# IFE2 (Ife2p) in Candida albicans

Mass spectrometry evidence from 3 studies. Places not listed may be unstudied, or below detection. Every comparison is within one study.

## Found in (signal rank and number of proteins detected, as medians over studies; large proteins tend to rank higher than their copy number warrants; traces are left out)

cultured cells  #1100 of 3800 (2 studies, 770 to 1500)
bone marrow-derived macrophages (Mus musculus with Candida albicans)  #2800 of 9300 (1 study)

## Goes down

Lee medium vs YNB minimal medium [Candida albicans SC5314 cells]: 4.5× (n=4)
Spider medium vs YNB minimal medium [Candida albicans SC5314 cells]: 3.5× (n=4)